DSCC1 (Sister chromatid cohesion protein DCC1) in Gallus gallus

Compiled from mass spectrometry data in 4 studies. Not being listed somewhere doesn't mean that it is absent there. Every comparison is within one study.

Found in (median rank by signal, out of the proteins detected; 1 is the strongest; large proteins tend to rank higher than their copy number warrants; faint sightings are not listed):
- DT40 cells	rank 2600 of 5100 (2 studies, 1600 to 3600)
- midbrain	rank 3400 of 5800 (1 study)
- chondrogenic micromass culture	rank 3800 of 5900 (1 study)

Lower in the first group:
- day 15 vs day 1 of chondrogenic culture [chondrogenic micromass cultures from chicken embryonic limb bud chondroprogenitor cells]: 3.4x (n=3)
- day 6 vs day 1 of chondrogenic culture [chondrogenic micromass cultures from chicken embryonic limb bud chondroprogenitor cells]: 2.2x (n=3)